## Small molecules in stool from healthy human adults (HILIC positive mode) (rows 1–164 of 329)

Healthy adult volunteers froze every bowel movement during a multi-day study of gut contents. Small portions of homogenized stool were extracted with a methanol, methyl tert-butyl ether and water mixture. The aqueous phase was profiled for polar metabolites by hydrophilic-interaction LC-MS/MS in positive ion mode.

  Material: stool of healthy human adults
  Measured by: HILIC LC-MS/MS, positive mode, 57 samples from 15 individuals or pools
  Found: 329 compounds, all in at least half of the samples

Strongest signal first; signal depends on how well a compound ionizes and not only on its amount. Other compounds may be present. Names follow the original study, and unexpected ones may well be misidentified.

Choline; Creatinine; Leucine; Creatine; Isoleucine; Phenylalanine; Cadaverine; Betaine; Valine; Glycine; N6,N6,N6-Trimethyllysine; N8-Acetylspermidine; Putrescine; Urocanic acid; Nicotinic acid; Carnitine; Pantothenic acid: seen in 56 of 57; Stachydrine; Ile-Pro.
Dimethylarginine; Ile-Ile; 4-Aminobenzoic acid; Pyroglutamic acid; Histamine; Tyrosine; Leu-Pro; Phenethylamine; Theobromine: seen in 53 of 57; CAR 2:0; Ethanolamine; His-Val; N1-Methyl-4-pyridone-3-carboxamide; Caffeine: seen in 55 of 57; N-Methylproline; 4-Guanidinobutyric acid; Gln-Ala; Agmatine; Disaccharide.
N-alpha-Acetylarginine; Pro-Hyp; Threonyl-Proline; N-alpha-Acetylornithine; N-Acetylglucosamine; Asparagine; Arginyl-alanine; Arg-Val; Asp-Ile; Arg-Leu; Alanyl-isoleucine; Valyl-Threonine; Glycyl-proline; Alanyl-lysine; Ser-Pro; gamma-Aminobutyric acid or N-Methylalanine; N-alpha-Acetyllysine; Tyr-Leu; Val-Phe.
His-Leu; N-Carboxyethyl-gamma-aminobutyric acid; Phenylacetaldehyde; Nicotinamide; Leu-Phe; Phe-Ala; Gly-Ile; Phe-Ile; Cytosine; Cer 18:1;O2/18:0: seen in 56 of 57; N-Methyllysine; Thr-Gly; Glutamyl-Alanine; Prolinamide; Arg-Phe; Phenylethanolamine; Ile-Arg; Trihydroxycholestanoic acid; 4-Acetamidobutyric acid.
Sphinganine; N6-Acetyllysine; pyroGlu-Pro; Alanyl-Glutamic acid; Thr-Leu; Thiamine: seen in 55 of 57; 5-Methyl-5,6-dihydrouracil: seen in 56 of 57; Arginyl-glycine; Spermine; Phe-Arg; 8-Oxo-2'-deoxyadenosine; Ile-His; Lys-Thr; Aspartyl-Leucine; Glu-Val-Lys; Galactosamine 1-phosphate; 1-Methylxanthine: seen in 52 of 57; Betonicine; Riboflavin.
N-Methylthreonine; N-Methylglutamic acid; Nicotinamide riboside; Ala-Phe; Lys-Phe; Val-Arg; Pipecolic acid; 9-Oxo-10E,12Z-octadecadienoic acid; Indigo: seen in 39 of 57; Gly-Ile-Arg; Valyl-Methionine: seen in 55 of 57; Thr-Arg; His-Tyr; Hexosamine; 5-Acetylamino-6-amino-3-methyluracil: seen in 51 of 57; Ser-Thr; Deoxyguanosine; 1-Methylnicotinamide; Arg-Trp.
Lys-Asn; Asp-Gly: seen in 55 of 57; CAR 4:0: seen in 48 of 57; trans-Zeatin: seen in 56 of 57; 5-Methylcytosine: seen in 56 of 57; Deoxyadenosine; Lys-Ser; Maltol; CAR 16:0: seen in 37 of 57; 2,3,5-Trimethylpyrazine; N-Methyltyrosine; Leu-Gln; Lys-Glu; Jasmonic acid; Glycerophosphocholine; 17(18)-Epoxy-5Z,8Z,11Z,14Z-eicosatetraenoic acid; Glycyl-Phenylalanine; Glu-Tyr; 2-Aminophenol.
1-Methylhistamine; N-Acetylleucine; N-Methylhistidine; Asparaginyl-arginine; Ile-Met: seen in 56 of 57; His-Phe; N-Acetyltryptophan: seen in 53 of 57; LPE 16:0; 3-Indolemethanol; N-Acetylphenylalanine; Phe-Gly-Phe: seen in 45 of 57; Muscarine: seen in 56 of 57; Homocitrulline; Glu-Leu-Lys; Threonyl-Tryptophan: seen in 56 of 57; Biotin: seen in 54 of 57; 2-Aminopimelic acid; Pyridoxine; Ala-Leu-Lys.
Arginyl-glutamine; Mepiquat; 2-Butoxypyridine; 12,13-EpOME; N-Acetylcarnosine: seen in 44 of 57; Phe-Tyr: seen in 54 of 57; alpha-Ionone; Asp-Met: seen in 39 of 57; CAR 3:0;DC: seen in 55 of 57; Phe-Lys; His-Met: seen in 54 of 57; Thr-Val-Lys.

Branched-chain amino acids and phenylalanine rank high, along with the polyamines cadaverine and putrescine, which gut bacteria produce by decarboxylating amino acids. Small peptides are present but less prominent than free amino acids, in line with extensive breakdown of protein before the colon. The 57 samples are repeated stools from 15 individuals, not 57 separate people.